Perfusate metabolites after 1 h of normothermic perfusion: warm ischemic versus control pig kidneys

Kidneys in pigs were clamped for 60 min before removal to model warm ischemic injury, or were retrieved and perfused straight away as controls. Each kidney was perfused ex situ at body temperature with a red blood cell-based fluid. Perfusate after the first hour was compared between the groups.

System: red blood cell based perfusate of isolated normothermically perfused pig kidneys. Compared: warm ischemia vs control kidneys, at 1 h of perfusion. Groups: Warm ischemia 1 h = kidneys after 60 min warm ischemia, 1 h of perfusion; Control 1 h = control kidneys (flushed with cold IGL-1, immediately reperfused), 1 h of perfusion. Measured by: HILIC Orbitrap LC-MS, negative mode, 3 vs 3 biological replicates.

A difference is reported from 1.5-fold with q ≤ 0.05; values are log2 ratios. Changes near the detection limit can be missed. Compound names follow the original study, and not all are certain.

Of 19 compounds tested, 2 were higher and 14 lower in “Warm ischemia 1 h” than in “Control 1 h”.

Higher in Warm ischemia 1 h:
name	log2_ratio
Lactic acid	+2.4
Alanine	+1.5

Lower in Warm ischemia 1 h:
metabolite	log2_ratio
Asparagine	-2.8
Serine	-2.4
Phenylalanine	-1.4
Arginine	-1.4
Tryptophan	-1.4
Threonine	-1.3
Tyrosine	-1.3
Methionine	-1.2
Lysine	-1.2
Ornithine	-1.1
Leucine or Isoleucine	-1.1
Proline	-1.0
Valine	-0.9
Glycine	-0.6

Lactate and alanine, both products of anaerobic metabolism of pyruvate, are clearly higher early in perfusion of warm ischemic kidneys. Most other amino acids are lower, with asparagine and serine showing the largest drops.